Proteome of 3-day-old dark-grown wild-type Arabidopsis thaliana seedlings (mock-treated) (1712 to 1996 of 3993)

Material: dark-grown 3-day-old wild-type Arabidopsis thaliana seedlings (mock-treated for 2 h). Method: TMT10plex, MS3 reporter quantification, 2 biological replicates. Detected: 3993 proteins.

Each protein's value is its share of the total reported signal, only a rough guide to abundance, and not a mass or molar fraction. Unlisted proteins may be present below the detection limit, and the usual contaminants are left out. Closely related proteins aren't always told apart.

1712. At1g03680, Thioredoxin M1, chloroplastic [O48737]: 120 ppm
1713. PUX11, Plant UBX domain-containing protein 11 [Q9ZW74]: 120 ppm
1714. At1g06760, Histone H1.1 [P26568]: 120 ppm
1715. G6PD6, Glucose-6-phosphate 1-dehydrogenase 6, cytoplasmic [Q9FJI5]: 120 ppm
1716. AAC2, ADP,ATP carrier protein 2, mitochondrial [P40941]: 120 ppm
1717. ARPN, Basic blue protein [Q8LG89]: 120 ppm
1718. TAAC, Thylakoid ADP,ATP carrier protein, chloroplastic [Q9M024]: 120 ppm
1719. SAE2, SUMO-activating enzyme subunit 2 [Q9SJT1]: 120 ppm
1720. AT3G15410, Leucine-rich repeat (LRR) family protein: 120 ppm
1721. At5g11280, unknown protein [AT5G11280]: 120 ppm
1722. AT5G40490.1, RNA-binding (RRM/RBD/RNP motifs) family protein: 120 ppm
1723. At5g11680, FUNCTIONS IN: molecular_function unknown [AT5G11680]: 120 ppm
1724. U2B'', U2 small nuclear ribonucleoprotein B'' [O22922]: 120 ppm
1725. SBT1.3, Subtilisin-like protease SBT1.3 [Q9FLI4]: 120 ppm
1726. At5g63680, Pyruvate kinase family protein [AT5G63680]: 120 ppm
1727. ECR1, NEDD8-activating enzyme E1 catalytic subunit [O65041]: 120 ppm
1728. PLAT2, PLAT domain-containing protein 2 [Q9SIE7]: 120 ppm
1729. At2g03820, nonsense-mediated mRNA decay NMD3 family protein [AT2G03820]: 120 ppm
1730. RPL13, Large ribosomal subunit protein uL13c [Q9SYL9]: 120 ppm
1731. UXS1, UDP-glucuronic acid decarboxylase 1 [Q8VZC0]: 120 ppm
1732. AT1G05320, FUNCTIONS IN: molecular_function unknown: 120 ppm
1733. RRA3, Arabinosyltransferase RRA3 [Q9LN62]: 120 ppm
1734. At5g36230, ARM repeat superfamily protein [AT5G36230]: 120 ppm
1735. RPL35D, Large ribosomal subunit protein uL29w [Q9LZ41]: 120 ppm
1736. PURA1, Transcription factor Pur-alpha 1 [Q9SKZ1]: 120 ppm
1737. GSTU26, Glutathione S-transferase U26 [Q9SHH8]: 120 ppm
1738. KOR, Endoglucanase 25 [Q38890]: 120 ppm
1739. SRP19, Signal recognition particle 19 kDa protein [Q943Z6]: 120 ppm
1740. PPC2, Phosphoenolpyruvate carboxylase 2 [Q5GM68]: 120 ppm
1741. PUMY, Pseudouridine-5'-phosphate glycosidase [Q84K35]: 120 ppm
1742. LARP1C, La-related protein 1C [Q94K80]: 120 ppm
1743. At5g44320, Eukaryotic translation initiation factor 3 subunit 7 (eIF-3) [AT5G44320]: 120 ppm
1744. MEFG2/MEFG1, Elongation factor G-2, mitochondrial [F4IW10]: 120 ppm
1745. SRP14, Signal recognition particle 14 kDa protein [O04421]: 120 ppm
1746. HISN1A, ATP phosphoribosyltransferase 1, chloroplastic [Q9S762]: 120 ppm
1747. TRX5, Thioredoxin H5 [Q39241]: 120 ppm
1748. ABCG36, ABC transporter G family member 36 [Q9XIE2]: 120 ppm
1749. PMEI12, Pectinesterase inhibitor 12 [Q9FJR5]: 120 ppm
1750. At5g51010, Rubredoxin-like superfamily protein [AT5G51010]: 120 ppm
1751. PER31, Peroxidase 31 [Q9LHA7]: 120 ppm
1752. AT4G31080, Protein of unknown function (DUF2296): 120 ppm
1753. SEC24A, Protein transport protein SEC24 A [Q9SFU0]: 120 ppm
1754. URGT1, UDP-rhamnose/UDP-galactose transporter 1 [Q9SRE4]: 120 ppm
1755. HMT-2, Homocysteine S-methyltransferase 2 [Q9M1W4]: 120 ppm
1756. HEME2, Uroporphyrinogen decarboxylase 2, chloroplastic [O22886]: 120 ppm
1757. URH2, Probable uridine nucleosidase 2 [Q8LAC4]: 120 ppm
1758. AT4G17720.1, RNA-binding (RRM/RBD/RNP motifs) family protein: 120 ppm
1759. CUL4, Cullin-4 [Q8LGH4]: 120 ppm
1760. At3g44330, INVOLVED IN: protein processing [AT3G44330]: 120 ppm
1761. TMN10, Transmembrane 9 superfamily member 10 [Q8RWW1]: 120 ppm
1762. ECR, Very-long-chain enoyl-CoA reductase [Q9M2U2]: 120 ppm
1763. TOL1, TOM1-like protein 1 [Q9LFL3]: 120 ppm
1764. At1g04850, ubiquitin-associated (UBA)/TS-N domain-containing protein [AT1G04850]: 120 ppm
1765. SPDSYN2, Spermidine synthase 2 [O48661]: 120 ppm
1766. CAND7, Protein CANDIDATE G-PROTEIN COUPLED RECEPTOR 7 [F4JY11]: 120 ppm
1767. RAD52-2, DNA repair RAD52-like protein 2, chloroplastic [Q9FIJ4]: 120 ppm
1768. PERK1, Proline-rich receptor-like protein kinase PERK1 [Q9LV48]: 120 ppm
1769. RUB2/RUB1/UBQ12, Ubiquitin-NEDD8-like protein RUB2 [Q8RUC6]: 120 ppm
1770. WDL5, Protein WVD2-like 5 [Q94C48]: 120 ppm
1771. 4CL2, 4-coumarate--CoA ligase 2 [Q9S725]: 120 ppm
1772. At5g07860, HXXXD-type acyl-transferase family protein [AT5G07860]: 120 ppm
1773. At5g47840, Adenylate kinase 2, chloroplastic [Q9FIJ7]: 120 ppm
1774. TFIIS, Transcription elongation factor TFIIS [Q9ZVH8]: 120 ppm
1775. At5g01460, LIMR family protein At5g01460 [Q9M028]: 120 ppm
1776. FLK, Flowering locus K homology domain [Q9SR13]: 120 ppm
1777. SDH7B, Succinate dehydrogenase subunit 7B, mitochondrial [Q3E870]: 120 ppm
1778. RMD5, Protein RMD5 homolog [Q9T075]: 120 ppm
1779. FAHD1, Oxaloacetate tautomerase FAHD1, mitochondrial [Q93ZE5]: 120 ppm
1780. AT1G16560, Per1-like family protein: 120 ppm
1781. At3g07090, PPPDE putative thiol peptidase family protein [AT3G07090]: 120 ppm
1782. QUA2, Probable pectin methyltransferase QUA2 [Q9C9Q8]: 120 ppm
1783. SBT4.12/SBT4.7/SBT4.13, Subtilisin-like protease SBT4.12 [Q8L7D2]: 120 ppm
1784. I-2, Protein phosphatase inhibitor 2 [Q9LTK0]: 120 ppm
1785. At3g53560, Tetratricopeptide repeat (TPR)-like superfamily protein [AT3G53560]: 120 ppm
1786. HSD5, 11-beta-hydroxysteroid dehydrogenase-like 5 [Q9T0G0]: 120 ppm
1787. IDH1, Isocitrate dehydrogenase [NAD] regulatory subunit 1, mitochondrial [Q8LFC0]: 120 ppm
1788. LKR/SDH, Alpha-aminoadipic semialdehyde synthase [Q9SMZ4]: 120 ppm
1789. CKS2, Cyclin-dependent kinases regulatory subunit 2 [Q9SJJ5]: 120 ppm
1790. RPS9C, Small ribosomal subunit protein uS4y [Q9FLF0]: 120 ppm
1791. SAHH2, Adenosylhomocysteinase 2 [Q9LK36]: 120 ppm
1792. RPS27D, Small ribosomal subunit protein eS27w [Q8L953]: 120 ppm
1793. STIC2, Nucleoid-associated protein At2g24020, chloroplastic [O82230]: 120 ppm
1794. HTD1, Protein HEAT STRESS TOLERANT DWD 1 [Q9ZUN8]: 120 ppm
1795. RPL36B, Large ribosomal subunit protein eL36y [Q9M352]: 120 ppm
1796. AT5G16280.2, Tetratricopeptide repeat (TPR)-like superfamily protein: 120 ppm
1797. ATP4, ATP synthase protein MI25 [Q04613]: 120 ppm
1798. At2g26230, Uricase [O04420]: 120 ppm
1799. TAA1, L-tryptophan--pyruvate aminotransferase 1 [Q9S7N2]: 120 ppm
1800. AT2G24420, DNA repair ATPase-related: 120 ppm
1801. RZ1C, Glycine-rich RNA-binding protein RZ1C [Q8RWN5]: 120 ppm
1802. AT3G11450.1, DnaJ domain: 120 ppm
1803. EXL2, Protein EXORDIUM-like 2 [Q9FE06]: 120 ppm
1804. GAMMACA3, Gamma carbonic anhydrase 3, mitochondrial [Q94AU7]: 120 ppm
1805. CLPP2, ATP-dependent Clp protease proteolytic subunit 2, mitochondrial [Q9FN42]: 120 ppm
1806. TIF3F1, Eukaryotic translation initiation factor 3 subunit F [O04202]: 120 ppm
1807. At4g39880, Ribosomal protein L23/L15e family protein [AT4G39880]: 120 ppm
1808. At1g60770, Large ribosomal subunit protein mL101 (rPPR4) [O22714]: 120 ppm
1809. AGO1, Protein argonaute 1 [O04379]: 120 ppm
1810. PAPP5, Serine/threonine-protein phosphatase 5 [Q84XU2]: 120 ppm
1811. PYR4, Dihydroorotase, mitochondrial [O04904]: 110 ppm
1812. Mge2, GrpE protein homolog 2, mitochondrial [Q8LB47]: 110 ppm
1813. At3g18940, clast3-related [AT3G18940]: 110 ppm
1814. QCR9, Cytochrome b-c1 complex subunit 9, mitochondrial [Q9LXJ2]: 110 ppm
1815. At3g15360, Thioredoxin M4, chloroplastic [Q9SEU6]: 110 ppm
1816. At2g25430, Putative clathrin assembly protein At2g25430 [Q8LF20]: 110 ppm
1817. MORF5, Multiple organellar RNA editing factor 5, chloroplastic/mitochondrial [Q9C7Y2]: 110 ppm
1818. At4g39840, unknown protein [AT4G39840]: 110 ppm
1819. ABCG34, ABC transporter G family member 34 [Q7PC87]: 110 ppm
1820. At5g22100, Probable RNA 3'-terminal phosphate cyclase-like protein [Q9C578]: 110 ppm
1821. CYP21-4, Peptidyl-prolyl cis-trans isomerase CYP21-4 [Q9C835]: 110 ppm
1822. SLD1, Delta(8)-fatty-acid desaturase 1 [Q9ZRP7]: 110 ppm
1823. MSR1, Protein MANNAN SYNTHESIS-RELATED 1 [Q9LU40]: 110 ppm
1824. U2AF65A, Splicing factor U2af large subunit A [O23212]: 110 ppm
1825. At4g35850, Pentatricopeptide repeat-containing protein At4g35850, mitochondrial [Q8VYR5]: 110 ppm
1826. RACK1C, Small ribosomal subunit protein RACK1x [Q9LV28]: 110 ppm
1827. At1g69340, appr-1-p processing enzyme family protein [AT1G69340]: 110 ppm
1828. AHP3, Histidine-containing phosphotransfer protein 3 [Q9SAZ5]: 110 ppm
1829. SRF7, Protein STRUBBELIG-RECEPTOR FAMILY 7 [Q9LUL4]: 110 ppm
1830. CPK4, Calcium-dependent protein kinase 4 [Q38869]: 110 ppm
1831. At1g19880, Regulator of chromosome condensation (RCC1) family protein [AT1G19880]: 110 ppm
1832. DEK2, DEK domain-containing chromatin-associated protein 2 [Q84JB7]: 110 ppm
1833. At3g04780, PITH domain-containing protein At3g04780 [Q9SQZ9]: 110 ppm
1834. AT2G31060, elongation factor family protein: 110 ppm
1835. GAD2, Glutamate decarboxylase 2 [Q42472]: 110 ppm
1836. ML3, MD-2-related lipid-recognition protein 3 [Q9FF98]: 110 ppm
1837. AT3G16760, Tetratricopeptide repeat (TPR)-like superfamily protein: 110 ppm
1838. PA200, Proteasome activator subunit 4 [F4JC97]: 110 ppm
1839. AT1G20225.1, Thioredoxin superfamily protein: 110 ppm
1840. At5g48480, Uncharacterized protein At5g48480 [Q9LV66]: 110 ppm
1841. HIR1/HIR2, Hypersensitive-induced response protein 1 [Q9FM19]: 110 ppm
1842. CAC3, Acetyl-coenzyme A carboxylase carboxyl transferase subunit alpha, chloroplastic [Q9LD43]: 110 ppm
1843. KEU, SNARE-interacting protein KEULE [Q9C5X3]: 110 ppm
1844. RPL34, Large ribosomal subunit protein bL34c [Q9LP37]: 110 ppm
1845. STY8, Serine/threonine-protein kinase STY8 [O22558]: 110 ppm
1846. ADK, Adenylate kinase 1, chloroplastic [Q9ZUU1]: 110 ppm
1847. AT4G39860, unknown protein: 110 ppm
1848. At1g51650, ATP synthase subunit epsilon, mitochondrial [Q96253]: 110 ppm
1849. ENODL2, Early nodulin-like protein 2 [Q9T076]: 110 ppm
1850. CRT3, Calreticulin-3 [O04153]: 110 ppm
1851. CAD4, Cinnamyl alcohol dehydrogenase 4 [P48523]: 110 ppm
1852. VPS32.1, Vacuolar protein sorting-associated protein 32 homolog 1 [O82197]: 110 ppm
1853. RIDA, Reactive Intermediate Deaminase A, chloroplastic [Q94JQ4]: 110 ppm
1854. BAG7, BAG family molecular chaperone regulator 7 [Q9LVA0]: 110 ppm
1855. PEX22, Peroxisome biogenesis protein 22 [Q9LSX7]: 110 ppm
1856. TENA_E, Bifunctional TENA-E protein [Q9ASY9]: 110 ppm
1857. NPF8.3, Protein NRT1/ PTR FAMILY 8.3 [P46032]: 110 ppm
1858. At1g60420, Probable nucleoredoxin 1 [O80763]: 110 ppm
1859. RBP47B', Polyadenylate-binding protein RBP47B' [Q8VXZ9]: 110 ppm
1860. RAF1.1, Rubisco accumulation factor 1.1, chloroplastic [Q9LKR8]: 110 ppm
1861. PVA13, Vesicle-associated protein 1-3 [Q84WW5]: 110 ppm
1862. AT5G09890, Protein kinase family protein: 110 ppm
1863. MIC60, MICOS complex subunit MIC60, mitochondrial [Q9ASV5]: 110 ppm
1864. At1g47980, unknown protein [AT1G47980]: 110 ppm
1865. GYRA, DNA gyrase subunit A, chloroplastic/mitochondrial [Q9CAF6]: 110 ppm
1866. At4g31570, Nucleoporin [AT4G31570]: 110 ppm
1867. At1g54220, Dihydrolipoyllysine-residue acetyltransferase component 3 of pyruvate dehydrogenase complex, mitochondrial [Q5M729]: 110 ppm
1868. RPL31, Large ribosomal subunit protein bL31c [Q9FWS4]: 110 ppm
1869. EML, Embryogenesis-like protein [Q9M9H3]: 110 ppm
1870. AT2G34040, Apoptosis inhibitory protein 5 (API5): 110 ppm
1871. PLP3B, Thioredoxin domain-containing protein PLP3B [Q8LCV1]: 110 ppm
1872. PFK5, ATP-dependent 6-phosphofructokinase 5, chloroplastic [Q8VYN6]: 110 ppm
1873. STT3A, Dolichyl-diphosphooligosaccharide--protein glycosyltransferase subunit STT3A [Q93ZY3]: 110 ppm
1874. TEB, Protein TEEBE [O22940]: 110 ppm
1875. PBF1, Proteasome subunit beta type-1 [P42742]: 110 ppm
1876. HXK1, Hexokinase-1 [Q42525]: 110 ppm
1877. CYP86A2, Cytochrome P450 86A2 [O23066]: 110 ppm
1878. AKR4C10, Aldo-keto reductase family 4 member C10 [Q84TF0]: 110 ppm
1879. NBP35, Cytosolic Fe-S cluster assembly factor NBP35 [Q8H1Q2]: 110 ppm
1880. APF2, Aspartyl protease family protein 2 [Q9LNJ3]: 110 ppm
1881. At1g07080, Thioredoxin superfamily protein [AT1G07080]: 110 ppm
1882. ALEU, Thiol protease aleurain [Q8H166]: 110 ppm
1883. MSI2, WD-40 repeat-containing protein MSI2 [O22468]: 110 ppm
1884. At2g37230, Large ribosomal subunit protein mL102 (rPPR5) [Q9ZUU3]: 110 ppm
1885. At4g00090, Transducin/WD40 repeat-like superfamily protein [AT4G00090]: 110 ppm
1886. RTNLB13, Reticulon-like protein B13 [O64837]: 110 ppm
1887. rpoB, DNA-directed RNA polymerase subunit beta [P50546]: 110 ppm
1888. PME44, Probable pectinesterase/pectinesterase inhibitor 44 [Q9SMY7]: 110 ppm
1889. CIA1, Protein CIA1 [O80990]: 110 ppm
1890. APL2, Glucose-1-phosphate adenylyltransferase large subunit 2, chloroplastic [P55230]: 110 ppm
1891. XK2, Xylulose kinase 2 [Q949W8]: 110 ppm
1892. UEV1A, Ubiquitin-conjugating enzyme E2 variant 1A [Q93YP0]: 110 ppm
1893. FAH, Fumarylacetoacetase [Q8RW90]: 110 ppm
1894. PRMT10, Protein arginine N-methyltransferase PRMT10 [Q9MAT5]: 110 ppm
1895. ADK2, Adenylate kinase 3 [Q9FK35]: 110 ppm
1896. TRM9, tRNA (carboxymethyluridine(34)-5-O)-methyltransferase [Q94A09]: 110 ppm
1897. PRR2, Pinoresinol reductase 2 [Q9SVP6]: 110 ppm
1898. OBAP2C, Oil body-associated protein 2C [Q9C7N3]: 110 ppm
1899. URGT4, UDP-rhamnose/UDP-galactose transporter 4 [Q8RWW7]: 110 ppm
1900. BAM5, Beta-amylase 5 [P25853]: 110 ppm
1901. CLPP6, ATP-dependent Clp protease proteolytic subunit 6, chloroplastic [Q9SAA2]: 110 ppm
1902. XERO2, Dehydrin Xero 2 [P42758]: 110 ppm
1903. PAP10, Probable plastid-lipid-associated protein 10, chloroplastic [Q8W4F1]: 110 ppm
1904. COG7, Conserved oligomeric Golgi complex subunit 7 [Q9FGN0]: 110 ppm
1905. UBA2A, UBP1-associated protein 2A [Q9LES2]: 110 ppm
1906. At5g24690, Protein of unknown function (DUF3411) [AT5G24690]: 110 ppm
1907. At3g22850, Aluminium induced protein with YGL and LRDR motifs [AT3G22850]: 110 ppm
1908. At2g32600, hydroxyproline-rich glycoprotein family protein [AT2G32600]: 110 ppm
1909. AIG2B, Protein AIG2 B [Q9MBH2]: 110 ppm
1910. SSL8, Protein STRICTOSIDINE SYNTHASE-LIKE 8 [Q9M1J7]: 110 ppm
1911. PAP4, Probable plastid-lipid-associated protein 4, chloroplastic [Q9LU85]: 110 ppm
1912. FIP37, FKBP12-interacting protein of 37 kDa [Q9ZSZ8]: 110 ppm
1913. MURE, UDP-N-acetylmuramoyl-L-alanyl-D-glutamate--2,6-diaminopimelate ligase MurE homolog, chloroplastic [F4I3P9]: 110 ppm
1914. NPF1.2, Protein NRT1/ PTR FAMILY 1.2 [Q9M817]: 110 ppm
1915. AT3G59820.1, LETM1-like protein: 110 ppm
1916. DOX1, Alpha-dioxygenase 1 [Q9SGH6]: 110 ppm
1917. PTEN2A, Phosphatidylinositol 3,4,5-trisphosphate 3-phosphatase and protein-tyrosine-phosphatase PTEN2A [Q9LT75]: 110 ppm
1918. AT2G36410, Family of unknown function (DUF662): 110 ppm
1919. PDIL5-2, Protein disulfide-isomerase 5-2 [Q94F09]: 110 ppm
1920. TPC1, Two pore calcium channel protein 1 [Q94KI8]: 110 ppm
1921. PFD2, Prefoldin subunit 2 [Q9LJ98]: 100 ppm
1922. HCF136, Photosystem II stability/assembly factor HCF136, chloroplastic [O82660]: 100 ppm
1923. BSL1, Serine/threonine-protein phosphatase BSL1 [Q8L7U5]: 100 ppm
1924. GASA14, Gibberellin-regulated protein 14 [Q9LFR3]: 100 ppm
1925. LFNR1, Ferredoxin--NADP reductase, leaf isozyme 1, chloroplastic [Q9FKW6]: 100 ppm
1926. OST1B, Dolichyl-diphosphooligosaccharide--protein glycosyltransferase subunit 1B [Q9ZUA0]: 100 ppm
1927. GPX2, Probable glutathione peroxidase 2 [O04922]: 100 ppm
1928. UMK1, Probable UMP-CMP kinase 1 [Q8VY84]: 100 ppm
1929. At5g37475, Translation initiation factor eIF3 subunit [AT5G37475]: 100 ppm
1930. TOM40-1, Mitochondrial import receptor subunit TOM40-1 [Q9LHE5]: 100 ppm
1931. AT1G14170, RNA-binding KH domain-containing protein: 100 ppm
1932. ECA1, Calcium-transporting ATPase 1, endoplasmic reticulum-type [P92939]: 100 ppm
1933. CYP71B6, Cytochrome P450 71B6 [O65787]: 100 ppm
1934. FATA, Oleoyl-acyl carrier protein thioesterase 1, chloroplastic [Q42561]: 100 ppm
1935. NADP-ME4, NADP-dependent malic enzyme 4, chloroplastic [Q9CA83]: 100 ppm
1936. At3g15090, GroES-like zinc-binding alcohol dehydrogenase family protein [AT3G15090]: 100 ppm
1937. AT1G53165.2, Protein kinase superfamily protein: 100 ppm
1938. At5g12960, Putative glycosyl hydrolase of unknown function (DUF1680) [AT5G12960]: 100 ppm
1939. BETAA-AD, Beta-adaptin-like protein A [Q9LDK9]: 100 ppm
1940. rpl22, Large ribosomal subunit protein uL22c [P56795]: 100 ppm
1941. HMGB3, High mobility group B protein 3 [P93047]: 100 ppm
1942. BGAL9, Beta-galactosidase 9 [Q9SCV3]: 100 ppm
1943. CLASP, CLIP-associated protein [Q8RWY6]: 100 ppm
1944. SEC6, Exocyst complex component SEC6 [Q94AI6]: 100 ppm
1945. AT3G07480.1, 2Fe-2S ferredoxin-like superfamily protein: 100 ppm
1946. At3g61690, nucleotidyltransferases [AT3G61690]: 100 ppm
1947. WAV2, Alpha/beta hydrolase domain-containing protein WAV2 [Q8RXP6]: 100 ppm
1948. CDC48D, Cell division control protein 48 homolog D [Q9SCN8]: 100 ppm
1949. LTPG1, Non-specific lipid transfer protein GPI-anchored 1 [Q9C7F7]: 100 ppm
1950. GLP4/At1g02335/GLP10, Germin-like protein subfamily 2 member 1 [P94014]: 100 ppm
1951. AT3G54440, glycoside hydrolase family 2 protein: 100 ppm
1952. CPSF160, Cleavage and polyadenylation specificity factor subunit 1 [Q9FGR0]: 100 ppm
1953. LCB2b/LCB2a, Long chain base biosynthesis protein 2b [Q9M304]: 100 ppm
1954. TYW1, S-adenosyl-L-methionine-dependent tRNA 4-demethylwyosine synthase [Q8RXN5]: 100 ppm
1955. DHDPS1, 4-hydroxy-tetrahydrodipicolinate synthase 1, chloroplastic [Q9LZX6]: 100 ppm
1956. At1g17220, Translation initiation factor IF-2, chloroplastic [Q9SHI1]: 100 ppm
1957. ERF1-2, Eukaryotic peptide chain release factor subunit 1-2 [Q9LPV8]: 100 ppm
1958. DAP, LL-diaminopimelate aminotransferase, chloroplastic [Q93ZN9]: 100 ppm
1959. GPAT4, Glycerol-3-phosphate 2-O-acyltransferase 4 [Q9LMM0]: 100 ppm
1960. At2g34970, Trimeric LpxA-like enzyme [AT2G34970]: 100 ppm
1961. IQD31, Protein IQ-DOMAIN 31 [Q8L4D8]: 100 ppm
1962. XERO1, Dehydrin Xero 1 [P25863]: 100 ppm
1963. GGP1, Gamma-glutamyl peptidase 1 [Q9M0A7]: 100 ppm
1964. VPS53, Vacuolar protein sorting-associated protein 53 A [Q0WQF4]: 100 ppm
1965. RPL38A, Large ribosomal subunit protein eL38z/eL38y [O22860]: 100 ppm
1966. SUMO1, Small ubiquitin-related modifier 1 [P55852]: 100 ppm
1967. CPEFG, Elongation factor G, chloroplastic [Q9SI75]: 100 ppm
1968. GPX6, Probable phospholipid hydroperoxide glutathione peroxidase 6, mitochondrial [O48646]: 100 ppm
1969. AT4G00860.1, Protein of unknown function (DUF1138): 100 ppm
1970. SAC9, Probable phosphoinositide phosphatase SAC9 [Q7XZU0]: 100 ppm
1971. ASN3, Asparagine synthetase [glutamine-hydrolyzing] 3 [Q9LFU1]: 100 ppm
1972. AT1G44835, YbaK/aminoacyl-tRNA synthetase-associated domain: 100 ppm
1973. FTSZ1, Cell division protein FtsZ homolog 1, chloroplastic [Q42545]: 100 ppm
1974. RFC3, Protein REGULATOR OF FATTY ACID COMPOSITION 3, chloroplastic [Q948R9]: 100 ppm
1975. MAP1B, Methionine aminopeptidase 1B, chloroplastic [Q9FV52]: 100 ppm
1976. FSD3, Superoxide dismutase [Fe] 3, chloroplastic [Q9FMX0]: 100 ppm
1977. GSA2, Glutamate-1-semialdehyde 2,1-aminomutase 2, chloroplastic [Q42522]: 100 ppm
1978. UBC27, Ubiquitin-conjugating enzyme E2 27 [Q9FI61]: 100 ppm
1979. SFGH, S-formylglutathione hydrolase [Q8LAS8]: 100 ppm
1980. At1g79010/At1g16700, NADH dehydrogenase [ubiquinone] iron-sulfur protein 8-A, mitochondrial [Q42599]: 100 ppm
1981. AT3G23640.2, heteroglycan glucosidase 1: 100 ppm
1982. RPS13, Small ribosomal subunit protein uS13c [P42732]: 100 ppm
1983. PNSL5, Photosynthetic NDH subunit of lumenal location 5, chloroplastic [Q9ASS6]: 100 ppm
1984. JAL10/JAL9, Jacalin-related lectin 10 [Q8GWI7]: 100 ppm
1985. ASD2, Alpha-L-arabinofuranosidase 2 [Q8VZR2]: 100 ppm
1986. RPL2-C, Large ribosomal subunit protein uL2my, C-terminal part [Q8VZU4]: 100 ppm
1987. AT4G30480.2, Tetratricopeptide repeat (TPR)-like superfamily protein: 99 ppm
1988. AKR2B, Ankyrin repeat domain-containing protein 2B [Q29Q26]: 99 ppm
1989. GLDP1, Glycine dehydrogenase (decarboxylating) 1, mitochondrial [Q94B78]: 99 ppm
1990. REC2, Protein REDUCED CHLOROPLAST COVERAGE 2 [F4JKH6]: 99 ppm
1991. AT1G78260, RNA-binding (RRM/RBD/RNP motifs) family protein: 99 ppm
1992. RABA5C, Ras-related protein RABA5c [P28187]: 99 ppm
1993. TPT, Triose phosphate/phosphate translocator TPT, chloroplastic [Q9ZSR7]: 99 ppm
1994. RPL9, Large ribosomal subunit protein bL9c [P25864]: 99 ppm
1995. At4g12770, Auxilin-related protein 2 [Q0WQ57]: 99 ppm
1996. AT2G45010, PLAC8 family protein: 99 ppm